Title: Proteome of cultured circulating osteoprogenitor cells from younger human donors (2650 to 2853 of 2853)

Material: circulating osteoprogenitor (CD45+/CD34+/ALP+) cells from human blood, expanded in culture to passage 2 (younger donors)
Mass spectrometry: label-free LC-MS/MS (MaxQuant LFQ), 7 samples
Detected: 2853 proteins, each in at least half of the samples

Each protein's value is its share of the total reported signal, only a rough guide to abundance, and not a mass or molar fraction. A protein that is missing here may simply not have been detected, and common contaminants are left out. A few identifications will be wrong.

rank	gene name	description	abundance (ppm)
2650	COQ9	Ubiquinone biosynthesis protein COQ9, mitochondrial	14
2651	PPIP5K2	Inositol hexakisphosphate and diphosphoinositol-pentakisphosphate kinase 2	14
2652	PRPF38A	Pre-mRNA-splicing factor 38A	14
2653	NDUFB1	NADH dehydrogenase [ubiquinone] 1 beta subcomplex subunit 1	14
2654	PPM1A	Protein phosphatase 1A	14
2655	DDX27	Probable ATP-dependent RNA helicase DDX27	14
2656	TANGO2	Transport and Golgi organization protein 2 homolog	14
2657	ACSL5	Long-chain-fatty-acid--CoA ligase 5	14
2658	PFDN1	Prefoldin subunit 1	14
2659	ARMC9	LisH domain-containing protein ARMC9	14
2660	PPP1R2/PPP1R2B	Protein phosphatase inhibitor 2	14
2661	STEAP3	Metalloreductase STEAP3	14
2662	DUT	Deoxyuridine 5'-triphosphate nucleotidohydrolase, mitochondrial	14
2663	TAX1BP3	Tax1-binding protein 3	13
2664	RBM12B	RNA-binding protein 12B	13
2665	DAP3	Small ribosomal subunit protein mS29	13
2666	P3H1	Prolyl 3-hydroxylase 1	13
2667	GRWD1	Glutamate-rich WD repeat-containing protein 1	13
2668	PAF1	RNA polymerase II-associated factor 1 homolog	13
2669	JPT2	Jupiter microtubule associated homolog 2	13
2670	POGLUT3	Protein O-glucosyltransferase 3	13
2671	CD46	Membrane cofactor protein	13
2672	CPSF3	Cleavage and polyadenylation specificity factor subunit 3	13
2673	SNW1	SNW domain-containing protein 1	13
2674	RAF1	RAF proto-oncogene serine/threonine-protein kinase	13
2675	TUBGCP2	Gamma-tubulin complex component 2	13
2676	TMEM165	Putative divalent cation/proton antiporter TMEM165	13
2677	TRIP12	E3 ubiquitin-protein ligase TRIP12	13
2678	CDC42BPB	Serine/threonine-protein kinase MRCK beta	13
2679	AGAP3	Arf-GAP with GTPase, ANK repeat and PH domain-containing protein 3	13
2680	LRRC40	Leucine-rich repeat-containing protein 40	13
2681	SREK1	Splicing regulatory glutamine/lysine-rich protein 1	13
2682	AQR	RNA helicase aquarius	13
2683	SLC25A20	Mitochondrial carnitine/acylcarnitine carrier protein	13
2684	DEF6	Differentially expressed in FDCP 6 homolog	13
2685	CD300LF	CMRF35-like molecule 1	13
2686	MX2	Interferon-induced GTP-binding protein Mx2	13
2687	CETN2	Centrin-2	13
2688	STX10	Syntaxin-10	13
2689	BICD2	Protein bicaudal D homolog 2	13
2690	ACADSB	Short/branched chain specific acyl-CoA dehydrogenase, mitochondrial	13
2691	ACY1	Aminoacylase-1	13
2692	ITSN2	Intersectin-2	13
2693	ABCC3	ATP-binding cassette sub-family C member 3	13
2694	DNAJB6	DnaJ homolog subfamily B member 6	12
2695	TBC1D22A	TBC1 domain family member 22A	12
2696	ASH2L	Set1/Ash2 histone methyltransferase complex subunit ASH2	12
2697	INTS3	Integrator complex subunit 3	12
2698	COG7	Conserved oligomeric Golgi complex subunit 7	12
2699	RAPGEF1	Rap guanine nucleotide exchange factor 1	12
2700	VIPAS39	Spermatogenesis-defective protein 39 homolog	12
2701	RASA1	Ras GTPase-activating protein 1	12
2702	RAB12	Ras-related protein Rab-12	12
2703	AKT1	RAC-alpha serine/threonine-protein kinase	12
2704	GHDC	GH3 domain-containing protein	12
2705	GNL3	Guanine nucleotide-binding protein-like 3	12
2706	RGS19	Regulator of G-protein signaling 19	12
2707	BLOC1S4	Biogenesis of lysosome-related organelles complex 1 subunit 4	12
2708	SRPK2	SRSF protein kinase 2	12
2709	SKIC2	Superkiller complex protein 2	12
2710	OPLAH	5-oxoprolinase	12
2711	SUMF1	Formylglycine-generating enzyme	12
2712	DNAJA3	DnaJ homolog subfamily A member 3, mitochondrial	12
2713	SLC25A13	Electrogenic aspartate/glutamate antiporter SLC25A13, mitochondrial	12
2714	STUB1	E3 ubiquitin-protein ligase CHIP	12
2715	SMARCD2	SWI/SNF-related matrix-associated actin-dependent regulator of chromatin subfamily D member 2	12
2716	WIPI2	WD repeat domain phosphoinositide-interacting protein 2	12
2717	PRKCA	Protein kinase C alpha type	12
2718	ALDH4A1	Delta-1-pyrroline-5-carboxylate dehydrogenase, mitochondrial	12
2719	TRAPPC9	Trafficking protein particle complex subunit 9	12
2720	THOC2	THO complex subunit 2	12
2721	VPS50	Syndetin	12
2722	PSMG1	Proteasome assembly chaperone 1	12
2723	DYSF	Dysferlin	12
2724	TRIM56	E3 ubiquitin-protein ligase TRIM56	11
2725	PELP1	Proline-, glutamic acid- and leucine-rich protein 1	11
2726	TBL3	Transducin beta-like protein 3	11
2727	PNKP	Bifunctional polynucleotide phosphatase/kinase	11
2728	RABL6	Rab-like protein 6	11
2729	THOC3	THO complex subunit 3	11
2730	PAFAH1B3	Platelet-activating factor acetylhydrolase IB subunit alpha1	11
2731	TOP2B	DNA topoisomerase 2-beta	11
2732	ARHGAP9	Rho GTPase-activating protein 9	11
2733	PDLIM2	PDZ and LIM domain protein 2	11
2734	LARP7	La-related protein 7	11
2735	AFG3L2	Mitochondrial inner membrane m-AAA protease component AFG3L2	11
2736	TP53RK	EKC/KEOPS complex subunit TP53RK	11
2737	PIGK	GPI-anchor transamidase	11
2738	NFU1	NFU1 iron-sulfur cluster scaffold homolog, mitochondrial	11
2739	GDAP2	Ganglioside-induced differentiation-associated protein 2	11
2740	PPP5C	Serine/threonine-protein phosphatase 5	11
2741	EXOC3	Exocyst complex component 3	11
2742	PCYT2	Ethanolamine-phosphate cytidylyltransferase	11
2743	ICAM3	Intercellular adhesion molecule 3	11
2744	RABGAP1	Rab GTPase-activating protein 1	11
2745	RDH13	Retinol dehydrogenase 13	11
2746	SHC1	SHC-transforming protein 1	11
2747	ITCH	E3 ubiquitin-protein ligase Itchy homolog	11
2748	RNF7	RING-box protein 2	11
2749	KIF2A	Kinesin-like protein KIF2A	11
2750	MRI1	Methylthioribose-1-phosphate isomerase	11
2751	STING1	Stimulator of interferon genes protein	11
2752	C8orf82	UPF0598 protein C8orf82	10
2753	MZT2B/MZT2A	Mitotic-spindle organizing protein 2B	10
2754	ZFPL1	Zinc finger protein-like 1	10
2755	TOR1B	Torsin-1B	10
2756	MRPS28	Small ribosomal subunit protein bS1m	10
2757	SEC61B	Protein transport protein Sec61 subunit beta	10
2758	MATK	Megakaryocyte-associated tyrosine-protein kinase	10
2759	GALNT1	Polypeptide N-acetylgalactosaminyltransferase 1	10
2760	SNF8	Vacuolar-sorting protein SNF8	10
2761	MRPL37	Large ribosomal subunit protein mL37	10
2762	PIK3C3	Phosphatidylinositol 3-kinase catalytic subunit type 3	10
2763	WDR37	WD repeat-containing protein 37	10
2764	MYG1	MYG1 exonuclease	10
2765	SCAF4	SR-related and CTD-associated factor 4	10
2766	MAN2C1	Alpha-mannosidase 2C1	10
2767	CHUK	Inhibitor of nuclear factor kappa-B kinase subunit alpha	9.9
2768	TBCD	Tubulin-specific chaperone D	9.9
2769	PLEKHO1	Pleckstrin homology domain-containing family O member 1	9.9
2770	EIF2B4	Translation initiation factor eIF2B subunit delta	9.9
2771	NME3	Nucleoside diphosphate kinase 3	9.8
2772	MRPS35	Small ribosomal subunit protein mS35	9.8
2773	IRAK4	Interleukin-1 receptor-associated kinase 4	9.8
2774	SDF2	Stromal cell-derived factor 2	9.7
2775	ANKRD13A	Ankyrin repeat domain-containing protein 13A	9.7
2776	PIP4K2B	Phosphatidylinositol 5-phosphate 4-kinase type-2 beta	9.6
2777	RSF1	Remodeling and spacing factor 1	9.5
2778	NTMT1	N-terminal Xaa-Pro-Lys N-methyltransferase 1	9.5
2779	POLE3	DNA polymerase epsilon subunit 3	9.5
2780	PDHX	Pyruvate dehydrogenase protein X component, mitochondrial	9.5
2781	TRIP10	Cdc42-interacting protein 4	9.5
2782	LSM14A	Protein LSM14 homolog A	9.4
2783	TMEM192	Transmembrane protein 192	9.4
2784	SORT1	Sortilin	9.3
2785	DGKZ	Diacylglycerol kinase zeta	9.3
2786	TBC1D13	TBC1 domain family member 13	9.2
2787	IFIH1	Interferon-induced helicase C domain-containing protein 1	9.1
2788	ARMC8	Armadillo repeat-containing protein 8	9.1
2789	UEVLD	Ubiquitin-conjugating enzyme E2 variant 3	9.1
2790	NFYC	Nuclear transcription factor Y subunit gamma	9.1
2791	IFIT1	Antiviral innate immune response effector IFIT1	9
2792	GMDS	GDP-mannose 4,6 dehydratase	9
2793	NXF1	Nuclear RNA export factor 1	9
2794	TMCO1	Calcium load-activated calcium channel	8.8
2795	SNTB2	Beta-2-syntrophin	8.8
2796	ATM	Serine-protein kinase ATM	8.8
2797	COG5	Conserved oligomeric Golgi complex subunit 5	8.8
2798	IK	Protein Red	8.7
2799	NUP214	Nuclear pore complex protein Nup214	8.7
2800	ATP6AP2	Renin receptor	8.7
2801	CCM2	Cerebral cavernous malformations 2 protein	8.7
2802	RDH14	Retinol dehydrogenase 14	8.6
2803	SMPD1	Sphingomyelin phosphodiesterase	8.6
2804	HSPBP1	Hsp70-binding protein 1	8.4
2805	MCRIP1	Mapk-regulated corepressor-interacting protein 1	8.4
2806	ACSS1	Acetyl-coenzyme A synthetase 2-like, mitochondrial	8.4
2807	GCC2	GRIP and coiled-coil domain-containing protein 2	8.4
2808	PDP1	[Pyruvate dehydrogenase [acetyl-transferring]]-phosphatase 1, mitochondrial	8.3
2809	LMF2	Lipase maturation factor 2	8.3
2810	TMEM30A	Cell cycle control protein 50A	8.3
2811	NLRC4	NLR family CARD domain-containing protein 4	8.2
2812	TGFBRAP1	Transforming growth factor-beta receptor-associated protein 1	8.2
2813	HOMER3	Homer protein homolog 3	8.2
2814	NUP43	Nucleoporin Nup43	8.2
2815	DAGLB	Diacylglycerol lipase-beta	8.1
2816	ATL2	Atlastin-2	8.1
2817	STX16	Syntaxin-16	8.1
2818	MPO	Myeloperoxidase	8.1
2819	ADD1	Alpha-adducin	8.1
2820	MCM3	DNA replication licensing factor MCM3	8
2821	BORCS6	BLOC-1-related complex subunit 6	8
2822	RAB43	Ras-related protein Rab-43	8
2823	ITPR2	Inositol 1,4,5-trisphosphate-gated calcium channel ITPR2	7.9
2824	CYP2S1	Cytochrome P450 2S1	7.9
2825	HEATR3	HEAT repeat-containing protein 3	7.9
2826	STAMBP	STAM-binding protein	7.8
2827	CASP10	Caspase-10	7.7
2828	AATF	Protein AATF	7.6
2829	EXOSC7	Exosome complex component RRP42	7.6
2830	BAG1	BAG family molecular chaperone regulator 1	7.5
2831	RNF114	E3 ubiquitin-protein ligase RNF114	7.4
2832	NT5C3A	Cytosolic 5'-nucleotidase 3A	7.3
2833	SPG11	Spatacsin	7.3
2834	SCFD2	Sec1 family domain-containing protein 2	7.2
2835	SPATS2L	SPATS2-like protein	7.2
2836	SLC12A7	Solute carrier family 12 member 7	7.2
2837	ANKRD22	Ankyrin repeat domain-containing protein 22	7.2
2838	UBE2H	Ubiquitin-conjugating enzyme E2 H	7.2
2839	PTP4A2	Protein tyrosine phosphatase type IVA 2	7.1
2840	OTUD4	OTU domain-containing protein 4	7
2841	ADO	2-aminoethanethiol dioxygenase	6.9
2842	PATL1	Protein PAT1 homolog 1	6.8
2843	ARAF	Serine/threonine-protein kinase A-Raf	6.6
2844	ZNRD2	Protein ZNRD2	6.5
2845	AMPD2	AMP deaminase 2	6.4
2846	GTPBP1	GTP-binding protein 1	6.3
2847	IKBKE	Inhibitor of nuclear factor kappa-B kinase subunit epsilon	6.2
2848	ARFGEF1	Brefeldin A-inhibited guanine nucleotide-exchange protein 1	6.2
2849	ITGA6	Integrin alpha-6	5.9
2850	IRF2BPL	Probable E3 ubiquitin-protein ligase IRF2BPL	5.6
2851	EIF4G3	Eukaryotic translation initiation factor 4 gamma 3	5.5
2852	STK3	Serine/threonine-protein kinase 3	5.3
2853	MALT1	Mucosa-associated lymphoid tissue lymphoma translocation protein 1	5.2